**SMAP1 Stromal membrane-associated protein 1, Homo sapiens (entries 1 to 278 of 556)**

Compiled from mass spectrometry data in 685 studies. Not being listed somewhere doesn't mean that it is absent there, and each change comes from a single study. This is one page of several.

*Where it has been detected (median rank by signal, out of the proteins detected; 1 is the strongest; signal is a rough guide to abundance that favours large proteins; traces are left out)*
- transplanted colon organoids; no. 510 of 4700 (1 study)
- colon goblet cells; no. 620 of 6800 (1 study)
- colon organoids; no. 750 of 7500 (1 study)
- temporal cortex; no. 680 of 4800 (2 studies, 540 to 830)
- telencephalic organoids; no. 940 of 5900 (1 study)
- stratum corneum; no. 840 of 3500 (1 study)
- HFFF2 cells (Homo sapiens with Human betaherpesvirus 5); no. 1200 of 6800 (1 study)
- parietal cortex; no. 880 of 3700 (1 study)
- myocardium; no. 1100 of 6000 (1 study)
- substantia nigra; no. 1000 of 4800 (3 studies, 850 to 2200)
- myotubes; no. 1100 of 4800 (1 study)
- CA1 region of hippocampus; no. 1100 of 5300 (1 study)
- MAST109 cells; no. 1500 of 8700 (1 study)
- entorhinal cortex; no. 1200 of 4800 (1 study)
- pancreatic islets; no. 1400 of 6900 (1 study)
- Mast97 cells; no. 1600 of 8700 (1 study)
- NCI-H660 cells; no. 1700 of 9500 (1 study)
- KCNR cells; no. 1700 of 8700 (1 study)
- sensorimotor cortex; no. 1000 of 3200 (1 study)
- HEK293 Flp-In cells; no. 1700 of 8400 (1 study)
- middle temporal gyrus; no. 1000 of 3200 (1 study)
- frontal cortex; no. 1100 of 3700 (5 studies, 980 to 2100)
- perirhinal cortex; no. 1300 of 4900 (1 study)
- MDA-MB-415 cells; no. 1200 of 4000 (1 study)
- exocrine pancreas; no. 1500 of 6700 (1 study)
- glioma stem cells; no. 1800 of 8500 (2 studies, 840 to 2700)
- brain; no. 1300 of 4700 (5 studies, 810 to 2400)
- iPSC-derived midbrain progenitor cells; no. 1600 of 6700 (1 study)
- brainstem; no. 1200 of 4000 (1 study)
- differentiated neural progenitor cells; no. 1500 of 5900 (1 study)
- hippocampal graft (Homo sapiens with Mus musculus); no. 1700 of 7600 (1 study)
- midbrain organoids; no. 1600 of 6300 (1 study)
- H1299 cells; no. 1800 of 7300 (3 studies, 850 to 4300)
- dentate gyrus; no. 1500 of 4900 (1 study)
- iPSC-derived midbrain dopaminergic neurons; no. 1800 of 6800 (2 studies, 1100 to 2400)
- IMR-90 cells; no. 1900 of 7500 (1 study)
- HCT-15 cells; no. 1600 of 5400 (1 study)
- Flp-In T-REx 293 cells; no. 2000 of 8300 (1 study)
- cerebral cortex; no. 1600 of 5500 (5 studies, 1300 to 1800)
- blood serum; no. 810 of 1300 (1 study)
- occipital cortex; no. 1400 of 3800 (1 study)
- iPSC-derived neurons; no. 1900 of 6900 (5 studies, 940 to 2400)
- temporal lobe; no. 1400 of 3800 (1 study)
- Flp-In 293 cells; no. 2100 of 7700 (1 study)
- H441 cells; no. 2100 of 7700 (2 studies, 1700 to 2400)
- LP-1 cells; no. 2100 of 8100 (1 study)
- LGG275 astrocytoma cells; no. 1700 of 5300 (1 study)
- brain organoids (Homo sapiens with Oropouche virus); no. 1700 of 5200 (1 study)
- iPSC-derived dopaminergic neurons; no. 2200 of 8800 (1 study)
- OPM-2 cells; no. 2200 of 8100 (1 study)
- hippocampus; no. 1600 of 4200 (3 studies, 1300 to 2900)
- medulla oblongata; no. 1300 of 2900 (1 study)
- motor cortex; no. 1300 of 3000 (1 study)
- dorsolateral prefrontal cortex; no. 1300 of 2800 (1 study)
- cerebral organoids; no. 2000 of 6500 (6 studies, 860 to 2500)
- MEG-01 cells; no. 2100 of 7300 (2 studies, 860 to 3400)
- OV81.2 cells; no. 2100 of 7200 (1 study)
- TT cells; no. 2300 of 8100 (1 study)
- patient-derived tumoroids; no. 2000 of 6600 (1 study)
- mature monocyte-derived dendritic cells (Homo sapiens with human herpesvirus 2); no. 1600 of 3800 (1 study)
- SEM cells; no. 2300 of 8100 (1 study)
- HCC1937 cells; no. 1600 of 4100 (1 study)
- choroid plexus organoids; no. 2000 of 6300 (1 study)
- HEK293A cells; no. 1700 of 4400 (1 study)
- A431 cells; no. 2300 of 7900 (1 study)
- neurons; no. 2000 of 5800 (1 study)
- intermediate monocytes; no. 1700 of 4100 (1 study)
- coronary artery endothelial cells; no. 1800 of 4800 (2 studies, 1300 to 2300)
- liver metastasis; no. 2200 of 7000 (1 study)
- teratoma; no. 1500 of 3400 (1 study)
- rectal cancer; no. 1700 of 4000 (1 study)
- NCI-H292 cells; no. 2000 of 6000 (1 study)
- lymphoma cell lines; no. 2500 of 9100 (1 study)
- Huh-7 Lunet cells; no. 1400 of 2700 (1 study)
- induced neurons; no. 2100 of 5900 (5 studies, 1200 to 3600)
- iPSC-derived cardiomyocyte differentiation culture; no. 1800 of 4400 (1 study)
- iPSC-derived cortical neurons; no. 2000 of 5500 (2 studies, 1500 to 2500)
- prefrontal cortex; no. 2500 of 8500 (1 study)
- HFFF2 cells; no. 2300 of 6700 (1 study)
- pancreas; no. 2200 of 6200 (3 studies, 2100 to 3500)
- SK-OV-3 cells; no. 1900 of 4800 (3 studies, 1400 to 2300)
- SaOS-2 cells; no. 2300 of 7000 (1 study)
- granulosa cells; no. 1900 of 4600 (2 studies, 1700 to 2000)
- brain endothelial cells; no. 2600 of 8500 (1 study)
- monocyte-derived mature dendritic cells (Homo sapiens with Human alphaherpesvirus 2); no. 1700 of 3900 (1 study)
- fibroblasts; no. 1900 of 4700 (3 studies, 1600 to 3900)
- glioblastoma cells; no. 2300 of 6800 (4 studies, 1600 to 4100)
- H460 cells; no. 2300 of 6500 (1 study)
- foreskin fibroblasts; no. 2400 of 7200 (1 study)
- skin organoid epidermis; no. 2400 of 7100 (1 study)
- embryoid bodies; no. 2400 of 7200 (1 study)
- Hs 578T cells; no. 2100 of 5500 (1 study)
- double-positive cells; no. 2200 of 5800 (1 study)
- HUVEC-CS cells; no. 2200 of 5900 (1 study)
- prostate cancer cells; no. 2200 of 5800 (2 studies, 1300 to 3000)
- ACH-3P cells; no. 1500 of 2600 (1 study)
- RPMI-8226 cells; no. 2300 of 6200 (2 studies, 2200 to 2300)
- endothelial colony forming cells; no. 2600 of 8300 (1 study)
- colorectal adenoma; no. 2100 of 5200 (2 studies, 1500 to 2600)
- white matter; no. 1700 of 3600 (3 studies, 1500 to 2000)
- aortic endothelial cells; no. 2700 of 8600 (1 study)
- melanoma cells; no. 2300 of 6100 (2 studies, 2100 to 2400)
- T-REx-293 cells; no. 2400 of 7100 (2 studies, 2100 to 2800)
- premotor cortex; no. 1800 of 3700 (1 study)
- iPSC-derived astrocytes; no. 2400 of 6900 (3 studies, 1600 to 3100)
- articular chondrocytes; no. 2500 of 7200 (1 study)
- induced pluripotent stem cells; no. 2600 of 7800 (11 studies, middle half 2200 to 3200)
- Panc-1 cells; no. 2400 of 6600 (5 studies, 1800 to 3400)
- umbilical vein endothelial cells; no. 2300 of 5900 (3 studies, 2200 to 2600)
- lung endothelial cells; no. 2700 of 8500 (1 study)
- iPSC-derived neural cells; no. 2700 of 8300 (1 study)
- hTERT RPE-1 cells; no. 2500 of 7100 (3 studies, 2100 to 3200)
- blood outgrowth endothelial cells; no. 2700 of 8300 (1 study)
- Ramos cells; no. 2400 of 6600 (3 studies, 2300 to 3700)
- BLM cells; no. 2600 of 7700 (1 study)
- HEK293 cells; no. 2500 of 7100 (32 studies, middle half 1800 to 2900)
- AGS cells; no. 2200 of 5300 (3 studies, 1800 to 3000)
- iPSC-derived macrophages; no. 2200 of 5300 (3 studies, 1500 to 2700)
- Calu-3 cells; no. 2600 of 7400 (2 studies, 1500 to 3700)
- MDA-MB-231 cells; no. 2200 of 5400 (20 studies, middle half 2100 to 2700)
- DAOY cells; no. 2300 of 5900 (2 studies, 2200 to 2500)
- DLD-1 cells; no. 2300 of 5600 (6 studies, 1700 to 3200)
- intestinal organoid monolayers (Homo sapiens with microbial community); no. 2400 of 6300 (1 study)
- endometrium; no. 1900 of 4000 (1 study)
- liver endothelial cells; no. 2800 of 8400 (1 study)
- kidney endothelial cells; no. 2800 of 8500 (1 study)
- Expi293F cells; no. 1800 of 3400 (1 study)
- bronchial epithelial cells (Homo sapiens with Severe acute respiratory syndrome coronavirus 2); no. 2300 of 5400 (1 study)
- monocyte-derived macrophages; no. 2400 of 5700 (4 studies, 1800 to 2800)
- colorectal tumor; no. 3100 of 10000 (1 study)
- olfactory bulb; no. 1700 of 3000 (2 studies, 1600 to 1900)
- T47D cells; no. 2200 of 4800 (5 studies, 1500 to 2900)
- iPSC-derived microglia; no. 2600 of 6700 (2 studies, 1400 to 3800)
- CaOV3 cells; no. 2200 of 5000 (1 study)
- BeWo b30 cells; no. 2000 of 4000 (1 study)
- PeTa cells; no. 1900 of 3700 (1 study)
- platelets; no. 1900 of 3500 (5 studies, 1300 to 2400)
- jejunal enterocytes; no. 2500 of 6200 (1 study)
- oral squamous cell carcinoma; no. 2100 of 4600 (1 study)
- HEK293T cells; no. 2600 of 6700 (24 studies, middle half 2200 to 3500)
- kidney tubular epithelial cells; no. 3100 of 9200 (1 study)
- U2OS cells; no. 2600 of 6400 (13 studies, middle half 2200 to 2900)
- mammary epithelial and breast cancer cell lines; no. 2100 of 4300 (1 study)
- lentoid bodies; no. 3000 of 8700 (1 study)
- breast tumor; no. 2200 of 4700 (4 studies, 2000 to 3800)
- CHLA-266 cells; no. 1700 of 2700 (1 study)
- DU145 cells; no. 2600 of 6200 (2 studies, 2500 to 2600)
- OVCAR-3 cells; no. 3000 of 8700 (2 studies, 2400 to 3700)
- adrenal gland; no. 2700 of 6900 (2 studies, 2200 to 3300)
- stem cell-derived cerebral organoids; no. 2400 of 5600 (1 study)
- cardiac endothelial cells; no. 3000 of 8400 (1 study)
- esophageal epithelium; no. 1600 of 2500 (1 study)
- trophectoderm-like cells; no. 3000 of 8600 (1 study)
- HFFF-TERT fibroblasts (Homo sapiens with human cytomegalovirus); no. 2800 of 7300 (1 study)
- SNU-387 cells; no. 2600 of 6300 (2 studies, 1900 to 3300)
- HAP1 cells; no. 2800 of 7200 (7 studies, 2100 to 3200)
- dermal fibroblasts; no. 2500 of 5800 (5 studies, 2400 to 3700)
- WaGa cells (Homo sapiens with Merkel cell polyomavirus); no. 2100 of 4200 (1 study)
- keratinocytes; no. 2300 of 4900 (1 study)
- peripheral blood mononuclear cells; no. 2600 of 6300 (3 studies, 2100 to 4100)
- aortic smooth muscle cells; no. 2400 of 5300 (1 study)
- TIG-3 cells; no. 2700 of 6700 (1 study)
- Huh7 cells; no. 2900 of 7500 (8 studies, middle half 2400 to 4200)
- HFFF-TERT fibroblasts (Homo sapiens with Human betaherpesvirus 5); no. 3000 of 7800 (1 study)
- osteosarcoma cells; no. 2800 of 7100 (1 study)
- BT-20 cells; no. 2600 of 6000 (2 studies, 1600 to 3600)
- HK-2 cells (Homo sapiens with Severe acute respiratory syndrome coronavirus 2); no. 2200 of 4300 (1 study)
- microglia; no. 2900 of 7200 (1 study)
- CD8+ CAR-T cells; no. 2700 of 6400 (1 study)
- RCC4 cells; no. 2700 of 6300 (1 study)
- LPS141 cells; no. 2800 of 6600 (1 study)
- RPE-1 cells; no. 2300 of 4600 (1 study)
- COR-L24 cells; no. 3200 of 8500 (1 study)
- SU-DIPGXIII cells; no. 1800 of 2600 (1 study)
- MCF-7 cells; no. 2800 of 6400 (17 studies, middle half 2000 to 3400)
- ALL-SIL cells; no. 2000 of 3300 (1 study)
- skin; no. 2400 of 5000 (4 studies, 2000 to 3000)
- THP-1 cells; no. 2700 of 6100 (7 studies, 1700 to 4400)
- heart; no. 2300 of 4300 (2 studies, 2100 to 2500)
- MOLM-13 cells; no. 2600 of 5800 (3 studies, 1600 to 3600)
- A549 cells (Homo sapiens with Severe acute respiratory syndrome coronavirus 2); no. 2700 of 6000 (2 studies, 2500 to 2800)
- bronchial epithelial cells (Homo sapiens with Severe acute respiratory syndrome-related coronavirus); no. 2600 of 5400 (1 study)
- T24 cells; no. 2700 of 6100 (2 studies, 1600 to 3900)
- activated CD4+ T cells; no. 2000 of 3400 (1 study)
- A549 cells; no. 2800 of 6500 (19 studies, middle half 2500 to 3600)
- A2780 cells; no. 3000 of 7300 (3 studies, 2900 to 5100)
- HepG2 cells; no. 3100 of 7800 (12 studies, middle half 2700 to 4100)
- blood neutrophils; no. 2200 of 4100 (3 studies, 1900 to 3100)
- LM3 cells; no. 2500 of 5300 (1 study)
- MDA-MB-468 cells; no. 2600 of 5400 (4 studies, 2100 to 6400)
- IMR-32 cells; no. 2000 of 3200 (1 study)
- cortical organoids; no. 2500 of 4900 (4 studies, 2000 to 2800)
- A549-hACE2 cells (Homo sapiens with Severe acute respiratory syndrome coronavirus 2); no. 2900 of 6700 (1 study)
- NCI-H2030 cells; no. 2600 of 5600 (2 studies, 2200 to 3100)
- MM.1S cells; no. 2700 of 5900 (7 studies, 2300 to 3800)
- EA.hy926 cells; no. 3100 of 7900 (2 studies, 3000 to 3200)
- PEER cells; no. 2100 of 3400 (1 study)
- cardiac organoids; no. 2600 of 5200 (2 studies, 1900 to 3300)
- retinal pigment epithelium; no. 3000 of 7100 (1 study)
- MIA PaCa-2 cells; no. 2800 of 6100 (7 studies, 2100 to 4800)
- ERα-CALUX cells; no. 2400 of 4700 (1 study)
- pluripotent stem cell-derived neurons; no. 2300 of 4100 (1 study)
- HL-60 cells; no. 2600 of 5400 (3 studies, 1800 to 2800)
- neural stem cells; no. 3300 of 8400 (2 studies, 2100 to 4500)
- HaCaT cells (Homo sapiens with Human alphaherpesvirus 1); no. 2700 of 5800 (1 study)
- PC-3 cells; no. 3100 of 7500 (5 studies, 2300 to 3600)
- induced regulatory T cells; no. 2100 of 3500 (1 study)
- KURAMOCHI cells; no. 2600 of 5100 (1 study)
- U-937 cells; no. 2900 of 6400 (3 studies, 2800 to 3900)
- high-grade glioma; no. 2500 of 4600 (1 study)
- iPSC-derived neuronal cells; no. 3200 of 7600 (1 study)
- neutrophils; no. 2000 of 2900 (1 study)
- neural progenitor cells; no. 2900 of 6500 (2 studies, 2100 to 3800)
- A549-ACE2 cells (Homo sapiens with Severe acute respiratory syndrome-related coronavirus); no. 2800 of 5700 (1 study)
- limbal epithelial stem cells; no. 2400 of 4100 (1 study)
- OE19 cells; no. 2100 of 3200 (1 study)
- T cells; no. 2500 of 4400 (3 studies, 1900 to 3100)
- Calu-3 cells (Homo sapiens with Severe acute respiratory syndrome coronavirus 2); no. 3200 of 7400 (3 studies, 1600 to 3900)
- SK-MEL-2 cells; no. 3000 of 6600 (1 study)
- LNCaP cells; no. 3000 of 6600 (3 studies, 2500 to 4100)
- mesenchymal stem cells; no. 3100 of 6900 (2 studies, 2300 to 3900)
- AML cells; no. 3000 of 6600 (1 study)
- HUVEC; no. 3000 of 6500 (5 studies, 2600 to 5100)
- SKM-1 cells; no. 2900 of 6000 (1 study)
- OVSAHO cells; no. 2600 of 5000 (1 study)
- AsPC-1 cells; no. 3100 of 6700 (1 study)
- T-ALL cells; no. 3200 of 7500 (1 study)
- pancreatic tumor; no. 3400 of 8200 (2 studies, 3200 to 3700)
- HSB-2 cells; no. 2200 of 3300 (1 study)
- A549-ACE2 cells (Homo sapiens with Severe acute respiratory syndrome coronavirus 2); no. 2800 of 5700 (3 studies, 2800 to 3700)
- MO3.13 cells; no. 2100 of 3200 (1 study)
- colon; no. 2800 of 5600 (2 studies, 2800 to 2900)
- BT-474 cells; no. 2900 of 6100 (3 studies, 2400 to 3100)
- K562 cells; no. 3200 of 6900 (16 studies, middle half 2700 to 3500)
- QBI-293 cells; no. 3200 of 7000 (1 study)
- MV4-11 cells; no. 3000 of 6300 (4 studies, 1700 to 4000)
- JHOC-5 cells; no. 3100 of 6900 (2 studies, 2200 to 4100)
- UT-7 cells; no. 2900 of 5900 (1 study)
- Caco-2 cells (Homo sapiens with Severe acute respiratory syndrome coronavirus 2); no. 2700 of 4900 (3 studies, 2200 to 2700)
- A549-hACE2 cells; no. 3100 of 6700 (1 study)
- MM6 cells; no. 2900 of 5900 (1 study)
- SKOV3-IP1 cells; no. 3000 of 6300 (1 study)
- esophagus; no. 2900 of 5800 (3 studies, 2200 to 3200)
- giant cell tumor of bone cells; no. 3200 of 7000 (1 study)
- iPS cells; no. 3200 of 7100 (2 studies, 3000 to 3500)
- colon mucosa; no. 2600 of 4600 (2 studies, 2500 to 2700)
- 1321N1 cells; no. 4000 of 11000 (1 study)
- bronchial epithelial cells; no. 2800 of 5500 (1 study)
- MFM223 and MDA-MB-231 cells; no. 3200 of 6900 (1 study)
- MOLT-4 cells; no. 3000 of 6100 (1 study)
- osteoblasts; no. 3200 of 7100 (1 study)
- lung; no. 3300 of 7300 (4 studies, 3000 to 3600)
- hESC-derived organoids; no. 3300 of 7200 (1 study)
- HBEC3-KT cells; no. 2600 of 4600 (1 study)
- Caco-2 cells; no. 3000 of 6000 (4 studies, 2600 to 4300)
- kidney; no. 2600 of 4500 (1 study)
- bone marrow mesenchymal stem cells; no. 3300 of 7100 (1 study)
- HEL cells; no. 2900 of 5500 (1 study)
- A1847 cells; no. 2600 of 4400 (1 study)
- pluripotent stem cells; no. 2900 of 5600 (1 study)
- KG-1 cells; no. 3000 of 6000 (1 study)
- NIH:OVCAR-3 cells; no. 2700 of 4900 (1 study)
- OCI-AML2 cells; no. 2600 of 4400 (2 studies, 1900 to 3300)
- A431/CCKBR cells; no. 2300 of 3500 (1 study)
- glioblastoma stem cells; no. 2300 of 3400 (1 study)
- ARPE-19 cells; no. 3200 of 6600 (2 studies, 2600 to 3700)
- Mono-Mac-6 cells; no. 3000 of 6000 (1 study)
- iPSC-derived cardiomyocytes; no. 3100 of 6400 (4 studies, 2900 to 3700)
- pelvis; no. 2900 of 5400 (1 study)
- H9 embryonic stem cells; no. 2700 of 4600 (1 study)
- NT2-D1 cells; no. 2800 of 5000 (1 study)
- thoracic aorta; no. 3300 of 6800 (1 study)
- A549-ACE2 cells; no. 3000 of 5700 (3 studies, 2800 to 3900)
- OVCAR-8 cells; no. 3100 of 6300 (2 studies, 2800 to 3500)
- 293T cells; no. 3400 of 7600 (1 study)
- P12-ICHIKAWA cells; no. 2300 of 3300 (1 study)
- NCI-H1568 cells; no. 3400 of 7200 (1 study)
- medulloblastoma tumor; no. 3600 of 8300 (1 study)